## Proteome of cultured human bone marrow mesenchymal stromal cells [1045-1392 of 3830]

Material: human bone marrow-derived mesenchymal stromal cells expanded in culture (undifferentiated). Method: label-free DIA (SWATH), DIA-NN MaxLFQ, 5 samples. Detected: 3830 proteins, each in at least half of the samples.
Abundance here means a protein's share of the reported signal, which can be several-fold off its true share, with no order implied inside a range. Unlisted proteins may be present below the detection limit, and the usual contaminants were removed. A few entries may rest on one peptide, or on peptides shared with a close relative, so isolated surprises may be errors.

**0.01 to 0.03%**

| gene name | accession | protein name |
| --- | --- | --- |
| ABCC1 | P33527 | Multidrug resistance-associated protein 1 |
| ABCE1 | P61221 | ATP-binding cassette sub-family E member 1 |
| ACAA1 | P09110 | 3-ketoacyl-CoA thiolase, peroxisomal |
| ACADM | P11310 | Medium-chain specific acyl-CoA dehydrogenase, mitochondrial |
| ACBD3 | Q9H3P7 | Golgi resident protein GCP60 |
| ACOT1 | Q86TX2 | Acyl-coenzyme A thioesterase 1 |
| ACOT13 | Q9NPJ3 | Acyl-coenzyme A thioesterase 13 |
| ACP2 | P11117 | Lysosomal acid phosphatase |
| ACTR1A | P61163 | Alpha-centractin |
| ACTR1B | P42025 | Beta-centractin |
| ADK | P55263 | Adenosine kinase |
| AHCYL1 | O43865 | S-adenosylhomocysteine hydrolase-like protein 1 |
| AIDA | Q96BJ3 | Axin interactor, dorsalization-associated protein |
| AIMP1 | Q12904 | Aminoacyl tRNA synthase complex-interacting multifunctional protein 1 |
| AIP | O00170 | AH receptor-interacting protein |
| AKR1B1 | P15121 | Aldo-keto reductase family 1 member B1 |
| ALDH1B1 | P30837 | Aldehyde dehydrogenase X, mitochondrial |
| ALDH3A2 | P51648 | Aldehyde dehydrogenase family 3 member A2 |
| ALDH6A1 | Q02252 | Methylmalonate-semialdehyde/malonate-semialdehyde dehydrogenase [acylating], mitochondrial |
| ALG5 | Q9Y673 | Dolichyl-phosphate beta-glucosyltransferase |
| ANXA7 | P20073 | Annexin A7 |
| AP1B1 | Q10567 | AP-1 complex subunit beta-1 |
| APEX1 | P27695 | DNA repair nuclease/redox regulator APEX1 |
| APOE | P02649 | Apolipoprotein E |
| ARHGAP17 | Q68EM7 | Rho GTPase-activating protein 17 |
| ARHGEF2 | Q92974 | Rho guanine nucleotide exchange factor 2 |
| ARL1 | P40616 | ADP-ribosylation factor-like protein 1 |
| ARPC5L | Q9BPX5 | Actin-related protein 2/3 complex subunit 5-like protein |
| ASPH | Q12797 | Aspartyl/asparaginyl beta-hydroxylase |
| ATAD3A | Q9NVI7 | ATPase family AAA domain-containing protein 3A |
| ATP6V1B2 | P21281 | V-type proton ATPase subunit B, brain isoform |
| B2M | P61769 | Beta-2-microglobulin |
| BANF1 | O75531 | Barrier-to-autointegration factor |
| BCAT2 | O15382 | Branched-chain-amino-acid aminotransferase, mitochondrial |
| BGN | P21810 | Biglycan |
| BLMH | Q13867 | Bleomycin hydrolase |
| BLVRB | P30043 | Flavin reductase (NADPH) |
| BUB3 | O43684 | Mitotic checkpoint protein BUB3 |
| C10orf67 | Q8IYJ2 | Uncharacterized protein C10orf67, mitochondrial |
| C1orf198 | Q9H425 | Uncharacterized protein C1orf198 |
| CAPN3 | P20807 | Calpain-3 |
| CAST | P20810 | Calpastatin |
| CAV2 | P51636 | Caveolin-2 |
| CAVIN2 | O95810 | Caveolae-associated protein 2 |
| CBR1 | P16152 | Carbonyl reductase [NADPH] 1 |
| CBR3 | O75828 | Carbonyl reductase [NADPH] 3 |
| CCAR2 | Q8N163 | Cell cycle and apoptosis regulator protein 2 |
| CCDC6 | Q16204 | Coiled-coil domain-containing protein 6 |
| CD109 | Q6YHK3 | CD109 antigen |
| CD99 | P14209 | CD99 antigen |
| CDC42EP1 | Q00587 | Cdc42 effector protein 1 |
| CDH24 | Q86UP0 | Cadherin-24 |
| CFL2 | Q9Y281 | Cofilin-2 |
| CHID1 | Q9BWS9 | Chitinase domain-containing protein 1 |
| CHMP5 | Q9NZZ3 | Charged multivesicular body protein 5 |
| CLPTM1 | O96005 | Putative lipid scramblase CLPTM1 |
| CNDP2 | Q96KP4 | Cytosolic non-specific dipeptidase |
| CNP | P09543 | 2',3'-cyclic-nucleotide 3'-phosphodiesterase |
| COPS8 | Q99627 | COP9 signalosome complex subunit 8 |
| COPZ2 | Q9P299 | Coatomer subunit zeta-2 |
| COX7A2 | P14406 | Cytochrome c oxidase subunit 7A2, mitochondrial |
| CPNE3 | O75131 | Copine-3 |
| CPSF6 | Q16630 | Cleavage and polyadenylation specificity factor subunit 6 |
| CPT1A | P50416 | Carnitine O-palmitoyltransferase 1, liver isoform |
| CREG1 | O75629 | Protein CREG1 |
| CRK | P46108 | Adapter molecule crk |
| CRYZ | Q08257 | Quinone oxidoreductase |
| CSDE1 | O75534 | Cold shock domain-containing protein E1 |
| CTSL | P07711 | Procathepsin L |
| CYB5B | O43169 | Cytochrome b5 type B |
| CYFIP1 | Q7L576 | Cytoplasmic FMR1-interacting protein 1 |
| CYP1B1 | Q16678 | Cytochrome P450 1B1 |
| DAG1 | Q14118 | Dystroglycan 1 |
| DAZAP1 | Q96EP5 | DAZ-associated protein 1 |
| DBNL | Q9UJU6 | Drebrin-like protein |
| DCTN1 | Q14203 | Dynactin subunit 1 |
| DCTN3 | O75935 | Dynactin subunit 3 |
| DDX39B | Q13838 | Spliceosome RNA helicase DDX39B |
| DHX15 | O43143 | ATP-dependent RNA helicase DHX15 |
| DNAJC3 | Q13217 | DnaJ homolog subfamily C member 3 |
| DPM1 | O60762 | Dolichol-phosphate mannosyltransferase subunit 1 |
| DYNLL2 | Q96FJ2 | Dynein light chain 2, cytoplasmic |
| EFHD2 | Q96C19 | EF-hand domain-containing protein D2 |
| EHBP1L1 | Q8N3D4 | EH domain-binding protein 1-like protein 1 |
| EIF3D | O15371 | Eukaryotic translation initiation factor 3 subunit D |
| EIF3E | P60228 | Eukaryotic translation initiation factor 3 subunit E |
| EIF3G | O75821 | Eukaryotic translation initiation factor 3 subunit G |
| EIF3I | Q13347 | Eukaryotic translation initiation factor 3 subunit I |
| EIF3K | Q9UBQ5 | Eukaryotic translation initiation factor 3 subunit K |
| EIF3L | Q9Y262 | Eukaryotic translation initiation factor 3 subunit L |
| EIF4A2 | Q14240 | Eukaryotic initiation factor 4A-II |
| EIF4A3 | P38919 | Eukaryotic initiation factor 4A-III |
| EIF4B | P23588 | Eukaryotic translation initiation factor 4B |
| EIF4E | P06730 | Eukaryotic translation initiation factor 4E |
| EIF4G2 | P78344 | Eukaryotic translation initiation factor 4 gamma 2 |
| EMC1 | Q8N766 | ER membrane protein complex subunit 1 |
| EMC8 | O43402 | ER membrane protein complex subunit 8 |
| ENDOD1 | O94919 | Endonuclease domain-containing 1 protein |
| ENO3 | P13929 | Beta-enolase |
| ERAP1 | Q9NZ08 | Endoplasmic reticulum aminopeptidase 1 |
| ERLIN1 | O75477 | Erlin-1 |
| ESD | P10768 | S-formylglutathione hydrolase |
| ETF1 | P62495 | Eukaryotic peptide chain release factor subunit 1 |
| EVC2 | Q86UK5 | Limbin |
| FAM120A | Q9NZB2 | Constitutive coactivator of PPAR-gamma-like protein 1 |
| FAM3C | Q92520 | Protein FAM3C |
| FARSB | Q9NSD9 | Phenylalanine--tRNA ligase beta subunit |
| FASN | P49327 | Fatty acid synthase |
| FAU | P62861 | Ubiquitin-like FUBI-ribosomal protein eS30 fusion protein |
| FDXR | P22570 | NADPH:adrenodoxin oxidoreductase, mitochondrial |
| FHL3 | Q13643 | Four and a half LIM domains protein 3 |
| FIS1 | Q9Y3D6 | Mitochondrial fission 1 protein |
| FKBP11 | Q9NYL4 | Peptidyl-prolyl cis-trans isomerase FKBP11 |
| FKBP1A | P62942 | Peptidyl-prolyl cis-trans isomerase FKBP1A |
| FKBP7 | Q9Y680 | Peptidyl-prolyl cis-trans isomerase FKBP7 |
| FLOT1 | O75955 | Flotillin-1 |
| FLOT2 | Q14254 | Flotillin-2 |
| GAR1 | Q9NY12 | H/ACA ribonucleoprotein complex subunit 1 |
| GHITM | Q9H3K2 | Growth hormone-inducible transmembrane protein |
| GLOD4 | Q9HC38 | Glyoxalase domain-containing protein 4 |
| GNB4 | Q9HAV0 | Guanine nucleotide-binding protein subunit beta-4 |
| GOT1 | P17174 | Aspartate aminotransferase, cytoplasmic |
| GPC6 | Q9Y625 | Glypican-6 |
| GRHPR | Q9UBQ7 | Glyoxylate reductase/hydroxypyruvate reductase |
| GSPT1 | P15170 | Eukaryotic peptide chain release factor GTP-binding subunit ERF3A |
| GSS | P48637 | Glutathione synthetase |
| GYS1 | P13807 | Glycogen [starch] synthase, muscle |
| H6PD | O95479 | GDH/6PGL endoplasmic bifunctional protein |
| HESX1 | Q9UBX0 | Homeobox expressed in ES cells 1 |
| HGS | O14964 | Hepatocyte growth factor-regulated tyrosine kinase substrate |
| HIBCH | Q6NVY1 | 3-hydroxyisobutyryl-CoA hydrolase, mitochondrial |
| HMGB1 | P09429 | High mobility group protein B1 |
| HMOX1 | P09601 | Heme oxygenase 1 |
| HNRNPUL1 | Q9BUJ2 | Heterogeneous nuclear ribonucleoprotein U-like protein 1 |
| HSDL2 | Q6YN16 | Hydroxysteroid dehydrogenase-like protein 2 |
| HSP90AB2P | Q58FF8 | Putative heat shock protein HSP 90-beta 2 |
| HSPH1 | Q92598 | Heat shock protein 105 kDa |
| IDH3B | O43837 | Isocitrate dehydrogenase [NAD] subunit beta, mitochondrial |
| IDUA | P35475 | Alpha-L-iduronidase |
| IFI16 | Q16666 | Gamma-interferon-inducible protein 16 |
| IGF2BP2 | Q9Y6M1 | Insulin-like growth factor 2 mRNA-binding protein 2 |
| IPO7 | O95373 | Importin-7 |
| ITGA1 | P56199 | Integrin alpha-1 |
| ITGA3 | P26006 | Integrin alpha-3 |
| ITGA7 | Q13683 | Integrin alpha-7 |
| KLC1 | Q07866 | Kinesin light chain 1 |
| LAMB2 | P55268 | Laminin subunit beta-2 |
| LAMC1 | P11047 | Laminin subunit gamma-1 |
| LAMTOR1 | Q6IAA8 | Ragulator complex protein LAMTOR1 |
| LAMTOR2 | Q9Y2Q5 | Ragulator complex protein LAMTOR2 |
| LANCL1 | O43813 | Glutathione S-transferase LANCL1 |
| LEMD2 | Q8NC56 | LEM domain-containing protein 2 |
| LGMN | Q99538 | Legumain |
| LMCD1 | Q9NZU5 | LIM and cysteine-rich domains protein 1 |
| LMF2 | Q9BU23 | Lipase maturation factor 2 |
| LNPK | Q9C0E8 | Endoplasmic reticulum junction formation protein lunapark |
| LRRC47 | Q8N1G4 | Leucine-rich repeat-containing protein 47 |
| LRRK1 | Q38SD2 | Leucine-rich repeat serine/threonine-protein kinase 1 |
| MACROH2A2 | Q9P0M6 | Core histone macro-H2A.2 |
| MAP3K3 | Q99759 | Mitogen-activated protein kinase kinase kinase 3 |
| MAPK3 | P27361 | Mitogen-activated protein kinase 3 |
| MAPRE1 | Q15691 | Microtubule-associated protein RP/EB family member 1 |
| MARS1 | P56192 | Methionine--tRNA ligase, cytoplasmic |
| MCTS1 | Q9ULC4 | Malignant T-cell-amplified sequence 1 |
| ME2 | P23368 | NAD-dependent malic enzyme, mitochondrial |
| MGST1 | P10620 | Microsomal glutathione S-transferase 1 |
| MOGS | Q13724 | Mannosyl-oligosaccharide glucosidase |
| MON1A | Q86VX9 | Vacuolar fusion protein MON1 homolog A |
| MOXD1 | Q6UVY6 | DBH-like monooxygenase protein 1 |
| MPDU1 | O75352 | Mannose-P-dolichol utilization defect 1 protein |
| MRPL12 | P52815 | Large ribosomal subunit protein bL12m |
| MSRB3 | Q8IXL7 | Methionine-R-sulfoxide reductase B3 |
| MT-CYB | P00156 | Cytochrome b |
| MTHFD1 | P11586 | C-1-tetrahydrofolate synthase, cytoplasmic |
| MTMR11 | A4FU01 | Myotubularin-related protein 11 |
| MTPN | P58546 | Myotrophin |
| MXRA8 | Q9BRK3 | Matrix remodeling-associated protein 8 |
| MYLK | Q15746 | Myosin light chain kinase, smooth muscle |
| MYO3B | Q8WXR4 | Myosin-IIIb |
| NAGK | Q9UJ70 | N-acetyl-D-glucosamine kinase |
| NAP1L4 | Q99733 | Nucleosome assembly protein 1-like 4 |
| NAXE | Q8NCW5 | NAD(P)H-hydrate epimerase |
| NCSTN | Q92542 | Nicastrin |
| NDRG1 | Q92597 | Protein NDRG1 |
| NDUFA10 | O95299 | NADH dehydrogenase [ubiquinone] 1 alpha subcomplex subunit 10, mitochondrial |
| NDUFA4L2 | Q9NRX3 | NADH dehydrogenase [ubiquinone] 1 alpha subcomplex subunit 4-like 2 |
| NDUFA8 | P51970 | NADH dehydrogenase [ubiquinone] 1 alpha subcomplex subunit 8 |
| NDUFA9 | Q16795 | NADH dehydrogenase [ubiquinone] 1 alpha subcomplex subunit 9, mitochondrial |
| NDUFB10 | O96000 | NADH dehydrogenase [ubiquinone] 1 beta subcomplex subunit 10 |
| NDUFB4 | O95168 | NADH dehydrogenase [ubiquinone] 1 beta subcomplex subunit 4 |
| NDUFB8 | O95169 | NADH dehydrogenase [ubiquinone] 1 beta subcomplex subunit 8, mitochondrial |
| NDUFB9 | Q9Y6M9 | NADH dehydrogenase [ubiquinone] 1 beta subcomplex subunit 9 |
| NDUFS7 | O75251 | NADH dehydrogenase [ubiquinone] iron-sulfur protein 7, mitochondrial |
| NDUFS8 | O00217 | NADH dehydrogenase [ubiquinone] iron-sulfur protein 8, mitochondrial |
| NDUFV1 | P49821 | NADH dehydrogenase [ubiquinone] flavoprotein 1, mitochondrial |
| NIBAN1 | Q9BZQ8 | Protein Niban 1 |
| NIPSNAP1 | Q9BPW8 | Protein NipSnap homolog 1 |
| NOP56 | O00567 | Nucleolar protein 56 |
| NPEPPS | P55786 | Puromycin-sensitive aminopeptidase |
| NRAS | P01111 | GTPase NRas |
| NSDHL | Q15738 | Sterol-4-alpha-carboxylate 3-dehydrogenase, decarboxylating |
| NUCKS1 | Q9H1E3 | Nuclear ubiquitous casein and cyclin-dependent kinase substrate 1 |
| NUDC | Q9Y266 | Nuclear migration protein nudC |
| NUDT21 | O43809 | Cleavage and polyadenylation specificity factor subunit 5 |
| OLA1 | Q9NTK5 | Obg-like ATPase 1 |
| OR1M1 | Q8NGA1 | Olfactory receptor 1M1 |
| OTUB1 | Q96FW1 | Ubiquitin thioesterase OTUB1 |
| OXCT1 | P55809 | Succinyl-CoA:3-ketoacid coenzyme A transferase 1, mitochondrial |
| PABPC1 | P11940 | Polyadenylate-binding protein 1 |
| PABPC4 | Q13310 | Polyadenylate-binding protein 4 |
| PABPN1 | Q86U42 | Polyadenylate-binding protein 2 |
| PAICS | P22234 | Bifunctional phosphoribosylaminoimidazole carboxylase/phosphoribosylaminoimidazole succinocarboxamide synthetase |
| PAK2 | Q13177 | Serine/threonine-protein kinase PAK 2 |
| PCMT1 | P22061 | Protein-L-isoaspartate(D-aspartate) O-methyltransferase |
| PDCD6 | O75340 | Programmed cell death protein 6 |
| PEPD | P12955 | Xaa-Pro dipeptidase |
| PITRM1 | Q5JRX3 | Presequence protease, mitochondrial |
| PLXNB2 | O15031 | Plexin-B2 |
| PMPCB | O75439 | Mitochondrial-processing peptidase subunit beta |
| POGLUT3 | Q7Z4H8 | Protein O-glucosyltransferase 3 |
| POR | P16435 | NADPH--cytochrome P450 reductase |
| PPP1R18 | Q6NYC8 | Phostensin |
| PRKAA1 | Q13131 | 5'-AMP-activated protein kinase catalytic subunit alpha-1 |
| PRRC1 | Q96M27 | Protein PRRC1 |
| PSMD4 | P55036 | 26S proteasome non-ATPase regulatory subunit 4 |
| PSMD6 | Q15008 | 26S proteasome non-ATPase regulatory subunit 6 |
| PSMD7 | P51665 | 26S proteasome non-ATPase regulatory subunit 7 |
| PSME2 | Q9UL46 | Proteasome activator complex subunit 2 |
| PSME3 | P61289 | Proteasome activator complex subunit 3 |
| PVR | P15151 | Poliovirus receptor |
| PYCR1 | P32322 | Pyrroline-5-carboxylate reductase 1, mitochondrial |
| QARS1 | P47897 | Glutamine--tRNA ligase |
| QKI | Q96PU8 | KH domain-containing RNA-binding protein QKI |
| RAB32 | Q13637 | Ras-related protein Rab-32 |
| RAB34 | Q9BZG1 | Ras-related protein Rab-34 |
| RAB8A | P61006 | Ras-related protein Rab-8A |
| RAP1A | P62834 | Ras-related protein Rap-1A |
| RAPH1 | Q70E73 | Ras-associated and pleckstrin homology domains-containing protein 1 |
| RBM14 | Q96PK6 | RNA-binding protein 14 |
| RBM3 | P98179 | RNA-binding protein 3 |
| RCN2 | Q14257 | Reticulocalbin-2 |
| RDH11 | Q8TC12 | Retinol dehydrogenase 11 |
| RFTN1 | Q14699 | Raftlin |
| RO60 | P10155 | RNA-binding protein RO60 |
| RP2 | O75695 | Protein XRP2 |
| RPL10 | P27635 | Large ribosomal subunit protein uL16 |
| RPL38 | P63173 | Large ribosomal subunit protein eL38 |
| RPS27L | Q71UM5 | Ribosomal protein eS27-like |
| S100A13 | Q99584 | Protein S100-A13 |
| SAE1 | Q9UBE0 | SUMO-activating enzyme subunit 1 |
| SARNP | P82979 | SAP domain-containing ribonucleoprotein |
| SBDS | Q9Y3A5 | Ribosome maturation protein SBDS |
| SCFD1 | Q8WVM8 | Sec1 family domain-containing protein 1 |
| SDF4 | Q9BRK5 | 45 kDa calcium-binding protein |
| SDHC | Q99643 | Succinate dehydrogenase cytochrome b560 subunit, mitochondrial |
| SEC13 | P55735 | Protein SEC13 homolog |
| SEC63 | Q9UGP8 | Translocation protein SEC63 homolog |
| SELENOM | Q8WWX9 | Selenoprotein M |
| SF1 | Q15637 | Splicing factor 1 |
| SF3A3 | Q12874 | Splicing factor 3A subunit 3 |
| SF3B1 | O75533 | Splicing factor 3B subunit 1 |
| SF3B2 | Q13435 | Splicing factor 3B subunit 2 |
| SGCD | Q92629 | Delta-sarcoglycan |
| SH3GL1 | Q99961 | Endophilin-A2 |
| SIGMAR1 | Q99720 | Sigma non-opioid intracellular receptor 1 |
| SLC14A1 | Q13336 | Urea transporter 1 |
| SLC25A20 | O43772 | Mitochondrial carnitine/acylcarnitine carrier protein |
| SLC30A7 | Q8NEW0 | Zinc transporter 7 |
| SLIRP | Q9GZT3 | SRA stem-loop-interacting RNA-binding protein, mitochondrial |
| SNAP23 | O00161 | Synaptosomal-associated protein 23 |
| SNRNP40 | Q96DI7 | U5 small nuclear ribonucleoprotein 40 kDa protein |
| SNRPA | P09012 | U1 small nuclear ribonucleoprotein A |
| SNRPA1 | P09661 | U2 small nuclear ribonucleoprotein A' |
| SNX1 | Q13596 | Sorting nexin-1 |
| SNX6 | Q9UNH7 | Sorting nexin-6 |
| SRP14 | P37108 | Signal recognition particle 14 kDa protein |
| SRP68 | Q9UHB9 | Signal recognition particle subunit SRP68 |
| SRP9 | P49458 | Signal recognition particle 9 kDa protein |
| SRPRA | P08240 | Signal recognition particle receptor subunit alpha |
| SRSF9 | Q13242 | Serine/arginine-rich splicing factor 9 |
| STRAP | Q9Y3F4 | Serine-threonine kinase receptor-associated protein |
| STX4 | Q12846 | Syntaxin-4 |
| STXBP1 | P61764 | Syntaxin-binding protein 1 |
| STXBP3 | O00186 | Syntaxin-binding protein 3 |
| SUB1 | P53999 | Activated RNA polymerase II transcriptional coactivator p15 |
| SUN2 | Q9UH99 | SUN domain-containing protein 2 |
| TARDBP | Q13148 | TAR DNA-binding protein 43 |
| TBCA | O75347 | Tubulin-specific chaperone A |
| TECR | Q9NZ01 | Very-long-chain enoyl-CoA reductase |
| TFAM | Q00059 | Transcription factor A, mitochondrial |
| TGFB1I1 | O43294 | Transforming growth factor beta-1-induced transcript 1 protein |
| THBS2 | P35442 | Thrombospondin-2 |
| THRAP3 | Q9Y2W1 | Thyroid hormone receptor-associated protein 3 |
| TIMP1 | P01033 | Metalloproteinase inhibitor 1 |
| TK2 | O00142 | Thymidine kinase 2, mitochondrial |
| TM9SF2 | Q99805 | Transmembrane 9 superfamily member 2 |
| TM9SF4 | Q92544 | Transmembrane 9 superfamily member 4 |
| TMBIM1 | Q969X1 | Protein lifeguard 3 |
| TMCO1 | Q9UM00 | Calcium load-activated calcium channel |
| TMX4 | Q9H1E5 | Thioredoxin-related transmembrane protein 4 |
| TNPO1 | Q92973 | Transportin-1 |
| TNS1 | Q9HBL0 | Tensin-1 |
| TNXB | P22105 | Tenascin-X |
| TOLLIP | Q9H0E2 | Toll-interacting protein |
| TOMM40 | O96008 | Mitochondrial import receptor subunit TOM40 homolog |
| TRIM25 | Q14258 | E3 ubiquitin/ISG15 ligase TRIM25 |
| TRIOBP | Q9H2D6 | TRIO and F-actin-binding protein |
| TSPAN3 | O60637 | Tetraspanin-3 |
| TST | Q16762 | Thiosulfate sulfurtransferase |
| TWF2 | Q6IBS0 | Twinfilin-2 |
| U2AF2 | P26368 | Splicing factor U2AF 65 kDa subunit |
| UACA | Q9BZF9 | Uveal autoantigen with coiled-coil domains and ankyrin repeats |
| UAP1 | Q16222 | UDP-N-acetylhexosamine pyrophosphorylase |
| UFD1 | Q92890 | Ubiquitin recognition factor in ER-associated degradation protein 1 |
| UFL1 | O94874 | E3 UFM1-protein ligase 1 |
| UPF1 | Q92900 | Regulator of nonsense transcripts 1 |
| UQCRC2 | P22695 | Cytochrome b-c1 complex subunit 2, mitochondrial |
| UQCRQ | O14949 | Cytochrome b-c1 complex subunit 8 |
| USP14 | P54578 | Ubiquitin carboxyl-terminal hydrolase 14 |
| VAPB | O95292 | Vesicle-associated membrane protein-associated protein B/C |
| VCAN | P13611 | Versican core protein |
| VTA1 | Q9NP79 | Vacuolar protein sorting-associated protein VTA1 homolog |
| WDR77 | Q9BQA1 | Methylosome protein WDR77 |
| XPNPEP1 | Q9NQW7 | Xaa-Pro aminopeptidase 1 |
| YAP1 | P46937 | Transcriptional coactivator YAP1 |
| YIF1A | O95070 | Protein YIF1A |
| ZNF207 | O43670 | BUB3-interacting and GLEBS motif-containing protein ZNF207 |

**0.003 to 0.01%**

| gene | accession | name |
| --- | --- | --- |
| AKR1A1 | P14550 | Aldo-keto reductase family 1 member A1 |
| COPS4 | Q9BT78 | COP9 signalosome complex subunit 4 |
| CPNE1 | Q99829 | Copine-1 |
| CRAT | P43155 | Carnitine O-acetyltransferase |
| CYC1 | P08574 | Cytochrome c1, heme protein, mitochondrial |
| DNM1L | O00429 | Dynamin-1-like protein |
| EFTUD2 | Q15029 | 116 kDa U5 small nuclear ribonucleoprotein component |
| EPS8L2 | Q9H6S3 | Epidermal growth factor receptor kinase substrate 8-like protein 2 |
| GALNS | P34059 | N-acetylgalactosamine-6-sulfatase |
| GCDH | Q92947 | Glutaryl-CoA dehydrogenase, mitochondrial |
| NOP58 | Q9Y2X3 | Nucleolar protein 58 |
| NOTCH2 | Q04721 | Neurogenic locus notch homolog protein 2 |
| PYGL | P06737 | Glycogen phosphorylase, liver form |
| RBM8A | Q9Y5S9 | RNA-binding protein 8A |
| RSL1D1 | O76021 | Ribosomal L1 domain-containing protein 1 |
| SF3A1 | Q15459 | Splicing factor 3A subunit 1 |
| SLC2A1 | P11166 | Solute carrier family 2, facilitated glucose transporter member 1 |
| TOM1 | O60784 | Target of Myb1 membrane trafficking protein |
| UBA2 | Q9UBT2 | SUMO-activating enzyme subunit 2 |
| UBE2M | P61081 | NEDD8-conjugating enzyme Ubc12 |
| YIF1B | Q5BJH7 | Protein YIF1B |